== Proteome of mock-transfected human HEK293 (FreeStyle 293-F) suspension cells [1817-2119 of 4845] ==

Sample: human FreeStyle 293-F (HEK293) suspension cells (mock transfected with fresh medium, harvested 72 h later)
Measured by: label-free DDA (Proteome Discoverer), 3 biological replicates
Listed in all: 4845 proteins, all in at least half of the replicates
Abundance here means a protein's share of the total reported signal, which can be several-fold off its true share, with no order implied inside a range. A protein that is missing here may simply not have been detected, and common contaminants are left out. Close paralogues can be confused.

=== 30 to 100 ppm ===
AAAS (Aladin); AAMP (Angio-associated migratory cell protein); AASS (Alpha-aminoadipic semialdehyde synthase, mitochondrial); ABCB7 (Iron-sulfur clusters transporter ABCB7, mitochondrial); ABHD14B (Putative protein-lysine deacylase ABHD14B); ABI1 (Abl interactor 1); ACOT2 (Acyl-coenzyme A thioesterase 2, mitochondrial); ACOT9 (Acyl-coenzyme A thioesterase 9, mitochondrial).
AK3 (GTP:AMP phosphotransferase AK3, mitochondrial); AKAP1 (A-kinase anchor protein 1, mitochondrial); ANK3 (Ankyrin-3); ANXA4 (Annexin A4); AP3S1 (AP-3 complex subunit sigma-1); APP (Amyloid-beta precursor protein); APPL1 (DCC-interacting protein 13-alpha); ARFIP1 (Arfaptin-1).
ARHGAP1 (Rho GTPase-activating protein 1); ARHGEF40 (Rho guanine nucleotide exchange factor 40); ARMT1 (Damage-control phosphatase ARMT1); ARPC5 (Actin-related protein 2/3 complex subunit 5); ASPSCR1 (Tether containing UBX domain for GLUT4); ATP5F1EP2 (ATP synthase subunit epsilon-like protein, mitochondrial); ATP5IF1 (ATPase inhibitor, mitochondrial); ATRN (Attractin).
B3GAT3 (Galactosylgalactosylxylosylprotein 3-beta-glucuronosyltransferase 3); BANF1 (Barrier-to-autointegration factor); BICD2 (Protein bicaudal D homolog 2); C8orf33 (UPF0488 protein C8orf33); CAMK1 (Calcium/calmodulin-dependent protein kinase type 1); CARHSP1 (Calcium-regulated heat-stable protein 1); CBX1 (Chromobox protein homolog 1); CD2BP2 (CD2 antigen cytoplasmic tail-binding protein 2).
CDK16 (Cyclin-dependent kinase 16); CDK5 (Cyclin-dependent kinase 5); CDK9 (Cyclin-dependent kinase 9); CGGBP1 (CGG triplet repeat-binding protein 1); CHCHD6 (MICOS complex subunit MIC25); CHID1 (Chitinase domain-containing protein 1); CHMP2A (Charged multivesicular body protein 2a); CIAO1 (Probable cytosolic iron-sulfur protein assembly protein CIAO1).
CKMT1A (Creatine kinase U-type, mitochondrial); CLASP1 (CLIP-associating protein 1); CLPTM1L (Lipid scramblase CLPTM1L); CLSTN1 (Calsyntenin-1); COCH (Cochlin); COL2A1 (Collagen alpha-1(II) chain); COPS7A (COP9 signalosome complex subunit 7a); CPE (Carboxypeptidase E).
CRNKL1 (Crooked neck-like protein 1); CSRP1 (Cysteine and glycine-rich protein 1); CTBP2 (C-terminal-binding protein 2); CTSL (Procathepsin L); CUL5 (Cullin-5); CYFIP2 (Cytoplasmic FMR1-interacting protein); DBN1 (Drebrin); DBR1 (Lariat debranching enzyme).
DBT (Lipoamide acyltransferase component of branched-chain alpha-keto acid dehydrogenase complex, mitochondrial); DCAF7 (DDB1- and CUL4-associated factor 7); DCAKD (Dephospho-CoA kinase domain-containing protein); DCTN3 (Dynactin subunit 3); DCUN1D5 (DCN1-like protein 5); DDAH2 (Putative hydrolase DDAH2); DHCR24 (Delta(24)-sterol reductase); DHFR (Dihydrofolate reductase).
DHRS7 (Dehydrogenase/reductase SDR family member 7); DHX29 (ATP-dependent RNA helicase DHX29); DLG1 (Disks large homolog 1); DNAJC19 (Mitochondrial import inner membrane translocase subunit TIM14); DNAJC2 (DnaJ homolog subfamily C member 2); DPM3 (Dolichol-phosphate mannosyltransferase subunit 3); DR1 (Protein Dr1); DRAP1 (Dr1-associated corepressor).
DYNLRB1 (Dynein light chain roadblock-type 1); EED (Polycomb protein EED); EEF1A2 (Elongation factor 1-alpha 2); EHD1 (EH domain-containing protein 1); EHD4 (EH domain-containing protein 4); EIF2B5 (Translation initiation factor eIF2B subunit epsilon); ELP2 (Elongator complex protein 2); EMG1 (Ribosomal RNA small subunit methyltransferase NEP1).
ENPP2 (Ectonucleotide pyrophosphatase/phosphodiesterase family member 2); EPN1 (Epsin-1); EPS15L1 (Epidermal growth factor receptor substrate 15-like 1); EXOSC2 (Exosome complex component RRP4); EXOSC4 (Exosome complex component RRP41); EXOSC7 (Exosome complex component RRP42); FANCD2 (Fanconi anemia group D2 protein); FBL (rRNA 2'-O-methyltransferase fibrillarin).
FBXO22 (F-box only protein 22); FIP1L1 (Pre-mRNA 3'-end-processing factor FIP1); FLII (Protein flightless-1 homolog); GALNT7 (N-acetylgalactosaminyltransferase 7); GAMT (Guanidinoacetate N-methyltransferase); GEMIN2 (Gem-associated protein 2); GEMIN4 (Gem-associated protein 4); GGH (Gamma-glutamyl hydrolase).
GHITM (Growth hormone-inducible transmembrane protein); GLDC (Glycine dehydrogenase (decarboxylating), mitochondrial); GLG1 (Golgi apparatus protein 1); GLRX5 (Glutaredoxin-related protein 5, mitochondrial); GNAS (Guanine nucleotide-binding protein G(s) subunit alpha isoforms XLas); GNG12 (Guanine nucleotide-binding protein G(I)/G(S)/G(O) subunit gamma-12); GPD1L (Glycerol-3-phosphate dehydrogenase 1-like protein); GPHN (Gephyrin).
GTF2F1 (General transcription factor IIF subunit 1); GTF3C4 (General transcription factor 3C polypeptide 4); HACL1 (2-hydroxyacyl-CoA lyase 1); HDDC3 (Guanosine-3',5'-bis(diphosphate) 3'-pyrophosphohydrolase MESH1); HEBP1 (Heme-binding protein 1); HIBADH (3-hydroxyisobutyrate dehydrogenase, mitochondrial); HLA-A (HLA class I histocompatibility antigen, A alpha chain); HLTF (Helicase-like transcription factor).
HNRNPH2 (Heterogeneous nuclear ribonucleoprotein H2); IDH3G (Isocitrate dehydrogenase [NAD] subunit gamma, mitochondrial); ILVBL (2-hydroxyacyl-CoA lyase 2); IMPA1 (Inositol monophosphatase 1); ITPA (Inosine triphosphate pyrophosphatase); KDM1A (Lysine-specific histone demethylase 1A); KIAA2013 (Uncharacterized protein KIAA2013); KLC2 (Kinesin light chain 2).
KRI1 (Protein KRI1 homolog); KRR1 (KRR1 small subunit processome component homolog); LAMTOR1 (Ragulator complex protein LAMTOR1); LARP4 (La-related protein 4); LARP7 (La-related protein 7); LAS1L (Ribosomal biogenesis protein LAS1L); LGMN (Legumain); LIN28B (Protein lin-28 homolog B).
LRPAP1 (Alpha-2-macroglobulin receptor-associated protein); LRRFIP1 (Leucine-rich repeat flightless-interacting protein 1); LSM7 (U6 snRNA-associated Sm-like protein LSm7); LTN1 (E3 ubiquitin-protein ligase listerin); LYPLAL1 (Lysophospholipase-like protein 1); M6PR (Cation-dependent mannose-6-phosphate receptor); MACROD1 (ADP-ribose glycohydrolase MACROD1); MANF (Mesencephalic astrocyte-derived neurotrophic factor).
MAP1S (Microtubule-associated protein 1S); MAPK9 (Mitogen-activated protein kinase 9); MARK2 (Non-specific serine/threonine protein kinase); METAP1 (Methionine aminopeptidase 1); MGST3 (Glutathione S-transferase 3, mitochondrial); MICALL1 (MICAL-like protein 1); MIPEP (Mitochondrial intermediate peptidase); MLEC (Malectin).
MRPL16 (Large ribosomal subunit protein uL16m); MRPL24 (Large ribosomal subunit protein uL24m); MRPL28 (Large ribosomal subunit protein bL28m); MRPL43 (39S ribosomal protein L43, mitochondrial); MRPL44 (Large ribosomal subunit protein mL44); MRPL47 (Large ribosomal subunit protein uL29m); MRPL53 (Large ribosomal subunit protein mL53); MRPS17 (Small ribosomal subunit protein uS17m).
MRPS18A (Large ribosomal subunit protein mL66); MRPS18B (Small ribosomal subunit protein mS40); MRPS2 (Small ribosomal subunit protein uS2m); MRPS23 (28S ribosomal protein S23, mitochondrial); MRPS25 (Small ribosomal subunit protein mS25); MRPS26 (Small ribosomal subunit protein mS26); MRPS5 (Small ribosomal subunit protein uS5m); MTHFD2 (Bifunctional methylenetetrahydrofolate dehydrogenase/cyclohydrolase, mitochondrial).
MTHFS (5-formyltetrahydrofolate cyclo-ligase); MTOR (Serine/threonine-protein kinase mTOR); MTX1 (Metaxin-1); MVD (Diphosphomevalonate decarboxylase); NDRG3 (Protein NDRG3); NDUFA6 (Complex I-B14); NDUFA8 (NADH dehydrogenase [ubiquinone] 1 alpha subcomplex subunit 8); NDUFB11 (NADH dehydrogenase [ubiquinone] 1 beta subcomplex subunit 11, mitochondrial).
NDUFB3 (NADH dehydrogenase [ubiquinone] 1 beta subcomplex subunit 3); NDUFB5 (NADH dehydrogenase [ubiquinone] 1 beta subcomplex subunit 5, mitochondrial); NDUFV2 (NADH dehydrogenase [ubiquinone] flavoprotein 2, mitochondrial); NEMF (Ribosome quality control complex subunit NEMF); NIF3L1 (NIF3-like protein 1); NME4 (Nucleoside diphosphate kinase); NOP58 (Nucleolar protein 58); NOSIP (Nitric oxide synthase-interacting protein).
NPLOC4 (Nuclear protein localization protein 4 homolog); NUDT5 (ADP-sugar pyrophosphatase); NUP188 (Nucleoporin NUP188); NUP35 (Nucleoporin NUP35); NUP37 (Nucleoporin Nup37); NUP43 (Nucleoporin Nup43); NUP62 (Nuclear pore glycoprotein p62); NUP88 (Nuclear pore complex protein Nup88).
OCRL (Inositol polyphosphate 5-phosphatase OCRL); OSGEP (tRNA N6-adenosine threonylcarbamoyltransferase); OTULIN (Ubiquitin thioesterase otulin); P4HA2 (Prolyl 4-hydroxylase subunit alpha-2); PAK4 (Serine/threonine-protein kinase PAK 4); PDCD10 (Programmed cell death protein 10); PDCD11 (Protein RRP5 homolog); PDGFC (Platelet-derived growth factor C).
PDHX (Pyruvate dehydrogenase protein X component, mitochondrial); PDXP (Chronophin); PGRMC2 (Membrane-associated progesterone receptor component 2); PHF5A (PHD finger-like domain-containing protein 5A); PI4K2A (Phosphatidylinositol 4-kinase type 2-alpha); PKN1 (Serine/threonine-protein kinase N1); POGZ (Pogo transposable element with ZNF domain); POP1 (Ribonucleases P/MRP protein subunit POP1).
PPIL4 (Peptidyl-prolyl cis-trans isomerase-like 4); PPP1CA (Serine/threonine-protein phosphatase PP1-alpha catalytic subunit); PPP6R3 (Serine/threonine-protein phosphatase 6 regulatory subunit 3); PPT1 (Palmitoyl-protein thioesterase 1); PQBP1 (Polyglutamine-binding protein 1); PRKACA (cAMP-dependent protein kinase catalytic subunit alpha); PRKAG1 (5'-AMP-activated protein kinase subunit gamma-1); PRMT3 (Protein arginine N-methyltransferase 3).
PRRC1 (Protein PRRC1); PSMD9 (26S proteasome non-ATPase regulatory subunit 9); PSME3IP1 (PSME3-interacting protein); PSME4 (Proteasome activator complex subunit 4); PSMF1 (Proteasome inhibitor PI31 subunit); PTGR1 (Prostaglandin reductase 1); PTK7 (Inactive tyrosine-protein kinase 7); PTPRF (Receptor-type tyrosine-protein phosphatase F).
PUDP (Pseudouridine-5'-phosphatase); PUS1 (tRNA pseudouridine synthase A); PUS7 (Pseudouridylate synthase 7 homolog); PWP2 (Periodic tryptophan protein 2 homolog); PYCR3 (Pyrroline-5-carboxylate reductase 3); RAB8A (Ras-related protein Rab-8A); RAB9A (Ras-related protein Rab-9A); RABL6 (Rab-like protein 6).
RANBP3 (Ran-binding protein 3); REXO2 (Oligoribonuclease, mitochondrial); RNF2 (E3 ubiquitin-protein ligase RING2); RNF40 (E3 ubiquitin-protein ligase BRE1B); RPL39 (Large ribosomal subunit protein eL39); RPP30 (Ribonuclease P protein subunit p30); RPS6KA1 (Ribosomal protein S6 kinase alpha-1); RSU1 (Ras suppressor protein 1).
S100A10 (Protein S100-A10); S100A11 (Protein S100-A11); SAMHD1 (Deoxynucleoside triphosphate triphosphohydrolase SAMHD1); SCPEP1 (Retinoid-inducible serine carboxypeptidase); SEC24A (Protein transport protein Sec24A); SEC62 (Translocation protein SEC62); SEH1L (Nucleoporin SEH1); SEPHS1 (Selenide, water dikinase 1).
SEPTIN8 (Septin-8); SF3B4 (Splicing factor 3B subunit 4); SF3B5 (Splicing factor 3B subunit 5); SH3GLB2 (Endophilin-B2); SHTN1 (Shootin-1); SLC25A24 (Mitochondrial adenyl nucleotide antiporter SLC25A24); SLFN11 (Schlafen family member 11); SMAP1 (Stromal membrane-associated protein 1).
SMARCC2 (SWI/SNF complex subunit SMARCC2); SNRPB2 (U2 small nuclear ribonucleoprotein B''); SNRPC (U1 small nuclear ribonucleoprotein C); SNX1 (Sorting nexin-1); SNX27 (Sorting nexin-27); SPTLC1 (Serine palmitoyltransferase 1); SRSF10 (Serine/arginine-rich splicing factor 10); SRSF11 (Serine/arginine-rich-splicing factor 11).
STAM (Signal transducing adapter molecule 1); STIM1 (STIM1L); STRN4 (Striatin-4); TBL1XR1 (F-box-like/WD repeat-containing protein TBL1XR1); TBRG4 (FAST kinase domain-containing protein 4); TCEB3 (Elongin-A); TIAL1 (Nucleolysin TIAR); TLCD3A (TLC domain-containing protein 3A).
TLE3 (Transducin-like enhancer protein 3); TMED2 (Transmembrane emp24 domain-containing protein 2); TMEM109 (Voltage-gated monoatomic cation channel TMEM109); TMEM14C (Transmembrane protein 14C); TMEM205 (Transmembrane protein 205); TMEM214 (Transmembrane protein 214); TMOD3 (Tropomodulin-3); TMTC3 (Protein O-mannosyl-transferase TMTC3).
TNC (Tenascin); TPD52 (Tumor protein D52); TPD52L2 (Tumor protein D54); TRMT112 (Multifunctional methyltransferase subunit TRM112-like protein); TRMT5 (tRNA (guanine(37)-N(1))-methyltransferase); TSPO (Translocator protein); TTC1 (Tetratricopeptide repeat protein 1); TTC4 (Tetratricopeptide repeat protein 4).
TUBGCP2 (Gamma-tubulin complex component 2); TWF2 (Twinfilin-2); TXNL1 (Thioredoxin-like protein 1); TYMS (Thymidylate synthase); UAP1 (UDP-N-acetylhexosamine pyrophosphorylase); UBE2S (Ubiquitin-conjugating enzyme E2 S); UBE2V2 (Ubiquitin-conjugating enzyme E2 variant 2); UBXN4 (UBX domain-containing protein 4).
UFC1 (Ubiquitin-fold modifier-conjugating enzyme 1); UQCR10 (Cytochrome b-c1 complex subunit 9); USP47 (Ubiquitin carboxyl-terminal hydrolase 47); VAC14 (Protein VAC14 homolog); VPS25 (Vacuolar protein-sorting-associated protein 25); WASF2 (Actin-binding protein WASF2); WDR11 (WD repeat-containing protein 11); WDR33 (pre-mRNA 3' end processing protein WDR33).
WDR5 (WD repeat-containing protein 5); WDR82 (WD repeat-containing protein 82); YTHDF2 (YTH domain-containing family protein 2); YTHDF3 (YTH domain-containing family protein 3); ZC3H4 (Zinc finger CCCH domain-containing protein 4); ZMYM4 (Zinc finger MYM-type protein 4); ZNF207 (BUB3-interacting and GLEBS motif-containing protein ZNF207).